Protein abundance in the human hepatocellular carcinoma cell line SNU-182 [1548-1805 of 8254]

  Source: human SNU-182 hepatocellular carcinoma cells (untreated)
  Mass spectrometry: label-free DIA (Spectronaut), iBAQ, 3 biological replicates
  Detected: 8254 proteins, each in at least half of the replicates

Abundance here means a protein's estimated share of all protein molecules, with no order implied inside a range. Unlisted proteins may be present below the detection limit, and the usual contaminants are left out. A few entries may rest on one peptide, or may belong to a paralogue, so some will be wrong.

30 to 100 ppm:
{"gene": "ABCD3", "description": "ATP-binding cassette sub-family D member 3"}
{"gene": "ABCF1", "description": "ATP-binding cassette sub-family F member 1"}
{"gene": "ABCF2", "description": "ATP-binding cassette sub-family F member 2"}
{"gene": "ABHD10", "description": "Palmitoyl-protein thioesterase ABHD10, mitochondrial"}
{"gene": "ABHD12", "description": "Lysophosphatidylserine lipase ABHD12"}
{"gene": "ACADVL", "description": "Very long-chain specific acyl-CoA dehydrogenase, mitochondrial"}
{"gene": "ACSL4", "description": "Long-chain-fatty-acid--CoA ligase 4"}
{"gene": "ACY1", "description": "Aminoacylase-1"}
{"gene": "AGK", "description": "Acylglycerol kinase, mitochondrial"}
{"gene": "AGPS", "description": "Alkyldihydroxyacetonephosphate synthase, peroxisomal"}
{"gene": "ALDH16A1", "description": "Aldehyde dehydrogenase family 16 member A1"}
{"gene": "ALDH9A1", "description": "4-trimethylaminobutyraldehyde dehydrogenase"}
{"gene": "AMPD2", "description": "AMP deaminase 2"}
{"gene": "ANKRD1", "description": "Ankyrin repeat domain-containing protein 1"}
{"gene": "AP3M1", "description": "AP-3 complex subunit mu-1"}
{"gene": "ARFGAP2", "description": "ADP-ribosylation factor GTPase-activating protein 2"}
{"gene": "ARHGEF1", "description": "Rho guanine nucleotide exchange factor 1"}
{"gene": "ATG12", "description": "Ubiquitin-like protein ATG12"}
{"gene": "ATP6V0D1", "description": "V-type proton ATPase subunit d 1"}
{"gene": "ATP6V1G1", "description": "V-type proton ATPase subunit G 1"}
{"gene": "ATXN2L", "description": "Ataxin-2-like protein"}
{"gene": "BAG3", "description": "BAG family molecular chaperone regulator 3"}
{"gene": "BAX", "description": "Apoptosis regulator BAX"}
{"gene": "BCAT2", "description": "Branched-chain-amino-acid aminotransferase, mitochondrial"}
{"gene": "BLVRB", "description": "Flavin reductase (NADPH)"}
{"gene": "BYSL", "description": "Bystin"}
{"gene": "C11orf98", "description": "Uncharacterized protein C11orf98"}
{"gene": "C1orf122", "description": "Uncharacterized protein C1orf122"}
{"gene": "CAP2", "description": "Adenylyl cyclase-associated protein 2"}
{"gene": "CDC42EP1", "description": "Cdc42 effector protein 1"}
{"gene": "CDC73", "description": "Parafibromin"}
{"gene": "CDK6", "description": "Cyclin-dependent kinase 6"}
{"gene": "CHLSN", "description": "Protein cholesin"}
{"gene": "CHMP1A", "description": "Charged multivesicular body protein 1a"}
{"gene": "CHRAC1", "description": "Chromatin accessibility complex protein 1"}
{"gene": "CKAP5", "description": "Cytoskeleton-associated protein 5"}
{"gene": "CKS1B", "description": "Cyclin-dependent kinases regulatory subunit 1"}
{"gene": "COA3", "description": "Cytochrome c oxidase assembly factor 3 homolog, mitochondrial"}
{"gene": "COL5A1", "description": "Collagen alpha-1(V) chain"}
{"gene": "COL5A2", "description": "Collagen alpha-2(V) chain"}
{"gene": "COPG2", "description": "Coatomer subunit gamma-2"}
{"gene": "COPS5", "description": "COP9 signalosome complex subunit 5"}
{"gene": "COX5A", "description": "Cytochrome c oxidase subunit 5A, mitochondrial"}
{"gene": "COX6B1", "description": "Cytochrome c oxidase subunit 6B1"}
{"gene": "CPVL", "description": "Probable serine carboxypeptidase CPVL"}
{"gene": "CRIPT", "description": "Cysteine-rich PDZ-binding protein"}
{"gene": "CRYZ", "description": "Quinone oxidoreductase"}
{"gene": "CSTF1", "description": "Cleavage stimulation factor subunit 1"}
{"gene": "CTNNBL1", "description": "Beta-catenin-like protein 1"}
{"gene": "DAB2", "description": "Disabled homolog 2"}
{"gene": "DAP3", "description": "Small ribosomal subunit protein mS29"}
{"gene": "DCPS", "description": "m7GpppX diphosphatase"}
{"gene": "DCXR", "description": "L-xylulose reductase"}
{"gene": "DDI2", "description": "Protein DDI1 homolog 2"}
{"gene": "DDX18", "description": "ATP-dependent RNA helicase DDX18"}
{"gene": "DDX23", "description": "Probable ATP-dependent RNA helicase DDX23"}
{"gene": "DDX47", "description": "Probable ATP-dependent RNA helicase DDX47"}
{"gene": "DNAJC3", "description": "DnaJ homolog subfamily C member 3"}
{"gene": "DR1", "description": "Protein Dr1"}
{"gene": "DRAP1", "description": "Dr1-associated corepressor"}
{"gene": "DUSP23", "description": "Dual specificity protein phosphatase 23"}
{"gene": "DUSP3", "description": "Dual specificity protein phosphatase 3"}
{"gene": "DUT", "description": "Deoxyuridine 5'-triphosphate nucleotidohydrolase, mitochondrial"}
{"gene": "DYNC1LI2", "description": "Cytoplasmic dynein 1 light intermediate chain 2"}
{"gene": "EBP", "description": "3-beta-hydroxysteroid-Delta(8),Delta(7)-isomerase"}
{"gene": "EHD4", "description": "EH domain-containing protein 4"}
{"gene": "EIF2B1", "description": "Translation initiation factor eIF2B subunit alpha"}
{"gene": "EPN2", "description": "Epsin-2"}
{"gene": "EXOSC4", "description": "Exosome complex component RRP41"}
{"gene": "FABP4", "description": "Fatty acid-binding protein, adipocyte"}
{"gene": "FAHD1", "description": "Oxaloacetate tautomerase FAHD1, mitochondrial"}
{"gene": "FAM98A", "description": "Protein FAM98A"}
{"gene": "FBLIM1", "description": "Filamin-binding LIM protein 1"}
{"gene": "FBXO2", "description": "F-box only protein 2"}
{"gene": "GAR1", "description": "H/ACA ribonucleoprotein complex subunit 1"}
{"gene": "GET4", "description": "Golgi to ER traffic protein 4 homolog"}
{"gene": "GFM1", "description": "Elongation factor G, mitochondrial"}
{"gene": "GLB1", "description": "Beta-galactosidase"}
{"gene": "GLRX", "description": "Glutaredoxin-1"}
{"gene": "GM2A", "description": "Ganglioside GM2 activator"}
{"gene": "GMPPB", "description": "Mannose-1-phosphate guanylyltransferase catalytic subunit beta"}
{"gene": "GNAI3", "description": "Guanine nucleotide-binding protein G(i) subunit alpha-3"}
{"gene": "GNAS", "description": "Guanine nucleotide-binding protein G(s) subunit alpha isoforms short"}
{"gene": "GNL1", "description": "Guanine nucleotide-binding protein-like 1"}
{"gene": "GNL3", "description": "Guanine nucleotide-binding protein-like 3"}
{"gene": "GRSF1", "description": "G-rich sequence factor 1"}
{"gene": "GRWD1", "description": "Glutamate-rich WD repeat-containing protein 1"}
{"gene": "GSDME", "description": "Gasdermin-E"}
{"gene": "GTPBP4", "description": "GTP-binding protein 4"}
{"gene": "H1-10", "description": "Histone H1.10"}
{"gene": "HAS1", "description": "Hyaluronan synthase 1"}
{"gene": "HAT1", "description": "Histone acetyltransferase type B catalytic subunit"}
{"gene": "HEXA", "description": "Beta-hexosaminidase subunit alpha"}
{"gene": "HLA-A", "description": "HLA class I histocompatibility antigen, A alpha chain"}
{"gene": "HMGN1", "description": "Non-histone chromosomal protein HMG-14"}
{"gene": "HMOX2", "description": "Heme oxygenase 2"}
{"gene": "HSPBP1", "description": "Hsp70-binding protein 1"}
{"gene": "HYPK", "description": "Huntingtin-interacting protein K"}
{"gene": "IGBP1", "description": "Immunoglobulin-binding protein 1"}
{"gene": "IKBIP", "description": "Inhibitor of nuclear factor kappa-B kinase-interacting protein"}
{"gene": "IPO9", "description": "Importin-9"}
{"gene": "IRGQ", "description": "Immunity-related GTPase family Q protein"}
{"gene": "IST1", "description": "IST1 homolog"}
{"gene": "JUP", "description": "Junction plakoglobin"}
{"gene": "KCTD12", "description": "BTB/POZ domain-containing protein KCTD12"}
{"gene": "KIF2A", "description": "Kinesin-like protein KIF2A"}
{"gene": "KLC1", "description": "Kinesin light chain 1"}
{"gene": "KYAT3", "description": "Kynurenine--oxoglutarate transaminase 3"}
{"gene": "LLPH", "description": "Protein LLP homolog"}
{"gene": "LMO7", "description": "LIM domain only protein 7"}
{"gene": "LPP", "description": "Lipoma-preferred partner"}
{"gene": "LRPAP1", "description": "Alpha-2-macroglobulin receptor-associated protein"}
{"gene": "MAGT1", "description": "Dolichyl-diphosphooligosaccharide--protein glycosyltransferase subunit MAGT1"}
{"gene": "MAP2K1", "description": "Dual specificity mitogen-activated protein kinase kinase 1"}
{"gene": "MAP2K3", "description": "Dual specificity mitogen-activated protein kinase kinase 3"}
{"gene": "MARCKSL1", "description": "MARCKS-related protein"}
{"gene": "MAT1A", "description": "S-adenosylmethionine synthase isoform type-1"}
{"gene": "MAVS", "description": "Mitochondrial antiviral-signaling protein"}
{"gene": "ME2", "description": "NAD-dependent malic enzyme, mitochondrial"}
{"gene": "MESD", "description": "LRP chaperone MESD"}
{"gene": "MGMT", "description": "Methylated-DNA--protein-cysteine methyltransferase"}
{"gene": "MGST2", "description": "Microsomal glutathione S-transferase 2"}
{"gene": "MIX23", "description": "Protein MIX23"}
{"gene": "MRE11", "description": "Double-strand break repair protein MRE11"}
{"gene": "MRPL12", "description": "Large ribosomal subunit protein bL12m"}
{"gene": "MRPL16", "description": "Large ribosomal subunit protein uL16m"}
{"gene": "MRPL24", "description": "Large ribosomal subunit protein uL24m"}
{"gene": "MRPL43", "description": "Large ribosomal subunit protein mL43"}
{"gene": "MRPL58", "description": "Large ribosomal subunit protein mL62"}
{"gene": "MRPS11", "description": "Small ribosomal subunit protein uS11m"}
{"gene": "MRPS16", "description": "Small ribosomal subunit protein bS16m"}
{"gene": "MRPS27", "description": "Small ribosomal subunit protein mS27"}
{"gene": "MRRF", "description": "Ribosome-recycling factor, mitochondrial"}
{"gene": "MYO1C", "description": "Unconventional myosin-Ic"}
{"gene": "NCBP2", "description": "Nuclear cap-binding protein subunit 2"}
{"gene": "NCLN", "description": "BOS complex subunit NCLN"}
{"gene": "NDUFA12", "description": "NADH dehydrogenase [ubiquinone] 1 alpha subcomplex subunit 12"}
{"gene": "NDUFA2", "description": "NADH dehydrogenase [ubiquinone] 1 alpha subcomplex subunit 2"}
{"gene": "NDUFV2", "description": "NADH dehydrogenase [ubiquinone] flavoprotein 2, mitochondrial"}
{"gene": "NES", "description": "Nestin"}
{"gene": "NFU1", "description": "NFU1 iron-sulfur cluster scaffold homolog, mitochondrial"}
{"gene": "NHERF1", "description": "Na(+)/H(+) exchange regulatory cofactor NHE-RF1"}
{"gene": "NIF3L1", "description": "NIF3-like protein 1"}
{"gene": "NIFK", "description": "MKI67 FHA domain-interacting nucleolar phosphoprotein"}
{"gene": "NIPSNAP2", "description": "Protein NipSnap homolog 2"}
{"gene": "NLN", "description": "Neurolysin, mitochondrial"}
{"gene": "NOL7", "description": "U3 small nucleolar RNA-associated protein NOL7"}
{"gene": "NPLOC4", "description": "Nuclear protein localization protein 4 homolog"}
{"gene": "NSDHL", "description": "Sterol-4-alpha-carboxylate 3-dehydrogenase, decarboxylating"}
{"gene": "NUCKS1", "description": "Nuclear ubiquitous casein and cyclin-dependent kinase substrate 1"}
{"gene": "NUDCD1", "description": "NudC domain-containing protein 1"}
{"gene": "NUP153", "description": "Nuclear pore complex protein Nup153"}
{"gene": "NUP155", "description": "Nuclear pore complex protein Nup155"}
{"gene": "NUP35", "description": "Nucleoporin NUP35"}
{"gene": "NXN", "description": "Nucleoredoxin"}
{"gene": "OPA1", "description": "Dynamin-like GTPase OPA1, mitochondrial"}
{"gene": "PACSIN2", "description": "Protein kinase C and casein kinase substrate in neurons protein 2"}
{"gene": "PAK1", "description": "Serine/threonine-protein kinase PAK 1"}
{"gene": "PAPSS2", "description": "Bifunctional 3'-phosphoadenosine 5'-phosphosulfate synthase 2"}
{"gene": "PARD6B", "description": "Partitioning defective 6 homolog beta"}
{"gene": "PCOLCE", "description": "Procollagen C-endopeptidase enhancer 1"}
{"gene": "PDE12", "description": "2',5'-phosphodiesterase 12"}
{"gene": "PDE6D", "description": "Retinal rod rhodopsin-sensitive cGMP 3',5'-cyclic phosphodiesterase subunit delta"}
{"gene": "PDP1", "description": "[Pyruvate dehydrogenase [acetyl-transferring]]-phosphatase 1, mitochondrial"}
{"gene": "PFAS", "description": "Phosphoribosylformylglycinamidine synthase"}
{"gene": "PFKM", "description": "ATP-dependent 6-phosphofructokinase, muscle type"}
{"gene": "PHF5A", "description": "PHD finger-like domain-containing protein 5A"}
{"gene": "PHPT1", "description": "14 kDa phosphohistidine phosphatase"}
{"gene": "PLGRKT", "description": "Plasminogen receptor (KT)"}
{"gene": "PLP2", "description": "Proteolipid protein 2"}
{"gene": "PMM2", "description": "Phosphomannomutase 2"}
{"gene": "PMPCA", "description": "Mitochondrial-processing peptidase subunit alpha"}
{"gene": "PNO1", "description": "RNA-binding protein PNO1"}
{"gene": "POLA1", "description": "DNA polymerase alpha catalytic subunit"}
{"gene": "POLDIP2", "description": "Polymerase delta-interacting protein 2"}
{"gene": "POLE3", "description": "DNA polymerase epsilon subunit 3"}
{"gene": "POLR2K", "description": "DNA-directed RNA polymerases I, II, and III subunit RPABC4"}
{"gene": "POLR2L", "description": "DNA-directed RNA polymerases I, II, and III subunit RPABC5"}
{"gene": "POLR3K", "description": "DNA-directed RNA polymerase III subunit RPC10"}
{"gene": "POTEF", "description": "POTE ankyrin domain family member F"}
{"gene": "PPAT", "description": "Amidophosphoribosyltransferase"}
{"gene": "PPHLN1", "description": "Periphilin-1"}
{"gene": "PPP2R5D", "description": "Serine/threonine-protein phosphatase 2A 56 kDa regulatory subunit delta isoform"}
{"gene": "PPP4C", "description": "Serine/threonine-protein phosphatase 4 catalytic subunit"}
{"gene": "PPP5C", "description": "Serine/threonine-protein phosphatase 5"}
{"gene": "PRAF2", "description": "PRA1 family protein 2"}
{"gene": "PRKAA1", "description": "5'-AMP-activated protein kinase catalytic subunit alpha-1"}
{"gene": "PRKACA", "description": "cAMP-dependent protein kinase catalytic subunit alpha"}
{"gene": "PRPF31", "description": "U4/U6 small nuclear ribonucleoprotein Prp31"}
{"gene": "PRPF4", "description": "U4/U6 small nuclear ribonucleoprotein Prp4"}
{"gene": "PRPF40A", "description": "Pre-mRNA-processing factor 40 homolog A"}
{"gene": "PRPF6", "description": "Pre-mRNA-processing factor 6"}
{"gene": "PRXL2A", "description": "Peroxiredoxin-like 2A"}
{"gene": "PSME1", "description": "Proteasome activator complex subunit 1"}
{"gene": "PTPN11", "description": "Tyrosine-protein phosphatase non-receptor type 11"}
{"gene": "RAB11B", "description": "Ras-related protein Rab-11B"}
{"gene": "RAB12", "description": "Ras-related protein Rab-12"}
{"gene": "RAB3GAP1", "description": "Rab3 GTPase-activating protein catalytic subunit"}
{"gene": "RAB4A", "description": "Ras-related protein Rab-4A"}
{"gene": "RABAC1", "description": "Prenylated Rab acceptor protein 1"}
{"gene": "RAP1A", "description": "Ras-related protein Rap-1A"}
{"gene": "RDH11", "description": "Retinol dehydrogenase 11"}
{"gene": "RELA", "description": "Transcription factor p65"}
{"gene": "ROBO1", "description": "Roundabout homolog 1"}
{"gene": "RPRD1A", "description": "Regulation of nuclear pre-mRNA domain-containing protein 1A"}
{"gene": "RRM2", "description": "Ribonucleoside-diphosphate reductase subunit M2"}
{"gene": "RRP1B", "description": "Ribosomal RNA processing protein 1 homolog B"}
{"gene": "SAMM50", "description": "Sorting and assembly machinery component 50 homolog"}
{"gene": "SAR1B", "description": "Small COPII coat GTPase SAR1B"}
{"gene": "SEPTIN10", "description": "Septin-10"}
{"gene": "SF3A2", "description": "Splicing factor 3A subunit 2"}
{"gene": "SGPL1", "description": "Sphingosine-1-phosphate lyase 1"}
{"gene": "SGTA", "description": "Small glutamine-rich tetratricopeptide repeat-containing protein alpha"}
{"gene": "SH3GLB1", "description": "Endophilin-B1"}
{"gene": "SH3KBP1", "description": "SH3 domain-containing kinase-binding protein 1"}
{"gene": "SKIC8", "description": "Superkiller complex protein 8"}
{"gene": "SLC25A10", "description": "Mitochondrial dicarboxylate carrier"}
{"gene": "SLC2A1", "description": "Solute carrier family 2, facilitated glucose transporter member 1"}
{"gene": "SLC35A4", "description": "SLC35A4 upstream open reading frame protein"}
{"gene": "SMARCA5", "description": "SWI/SNF-related matrix-associated actin-dependent regulator of chromatin subfamily A member 5"}
{"gene": "SMC2", "description": "Structural maintenance of chromosomes protein 2"}
{"gene": "SMC3", "description": "Structural maintenance of chromosomes protein 3"}
{"gene": "SMCHD1", "description": "Structural maintenance of chromosomes flexible hinge domain-containing protein 1"}
{"gene": "SMIM20", "description": "Small integral membrane protein 20"}
{"gene": "SNRNP27", "description": "U4/U6.U5 small nuclear ribonucleoprotein 27 kDa protein"}
{"gene": "SNRPB2", "description": "U2 small nuclear ribonucleoprotein B''"}
{"gene": "SNX6", "description": "Sorting nexin-6"}
{"gene": "SNX9", "description": "Sorting nexin-9"}
{"gene": "SRP54", "description": "Signal recognition particle subunit SRP54"}
{"gene": "SRRM2", "description": "Serine/arginine repetitive matrix protein 2"}
{"gene": "STAT3", "description": "Signal transducer and activator of transcription 3"}
{"gene": "STK24", "description": "Serine/threonine-protein kinase 24"}
{"gene": "STT3B", "description": "Dolichyl-diphosphooligosaccharide--protein glycosyltransferase subunit STT3B"}
{"gene": "SYNJ2BP", "description": "Synaptojanin-2-binding protein"}
{"gene": "SYPL1", "description": "Synaptophysin-like protein 1"}
{"gene": "TBL2", "description": "Transducin beta-like protein 2"}
{"gene": "TCOF1", "description": "Treacle protein"}
{"gene": "TECR", "description": "Very-long-chain enoyl-CoA reductase"}
{"gene": "TIMM23", "description": "Mitochondrial import inner membrane translocase subunit Tim23"}
{"gene": "TIMM9", "description": "Mitochondrial import inner membrane translocase subunit Tim9"}
{"gene": "TIPRL", "description": "TIP41-like protein"}
{"gene": "TKFC", "description": "Triokinase/FMN cyclase"}
{"gene": "TM9SF2", "description": "Transmembrane 9 superfamily member 2"}
{"gene": "TMCO1", "description": "Calcium load-activated calcium channel"}
{"gene": "TMEM128", "description": "Transmembrane protein 128"}
{"gene": "TOMM20", "description": "Mitochondrial import receptor subunit TOM20 homolog"}
{"gene": "TPP1", "description": "Tripeptidyl-peptidase 1"}
{"gene": "TRAPPC1", "description": "Trafficking protein particle complex subunit 1"}
{"gene": "UBE2G2", "description": "Ubiquitin-conjugating enzyme E2 G2"}
{"gene": "UBE2S", "description": "Ubiquitin-conjugating enzyme E2 S"}
{"gene": "UBL4A", "description": "Ubiquitin-like protein 4A"}
{"gene": "UBXN7", "description": "UBX domain-containing protein 7"}
{"gene": "VKORC1L1", "description": "Vitamin K epoxide reductase complex subunit 1-like protein 1"}
{"gene": "VPS25", "description": "Vacuolar protein-sorting-associated protein 25"}
{"gene": "YBX3", "description": "Y-box-binding protein 3"}
{"gene": "YIF1B", "description": "Protein YIF1B"}
{"gene": "ZFR", "description": "Zinc finger RNA-binding protein"}
{"gene": "ZNF207", "description": "BUB3-interacting and GLEBS motif-containing protein ZNF207"}